# rpoC DNA-directed RNA polymerase subunit beta', Cupriavidus metallidurans [Q1LI21]

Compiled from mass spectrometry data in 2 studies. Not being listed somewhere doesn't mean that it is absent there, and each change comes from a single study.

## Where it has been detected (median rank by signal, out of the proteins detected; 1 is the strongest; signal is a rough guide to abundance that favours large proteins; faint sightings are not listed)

- cultured cells  no. 16 of 1900 (2 studies, 10 to 23)

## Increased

- copper ions (3 days) vs untreated [Cupriavidus metallidurans CH34 cells in mineral water]: 2.2× (n=3)
- copper ions (4 days) vs untreated [Cupriavidus metallidurans CH34 cells in mineral water]: 2.1× (n=3)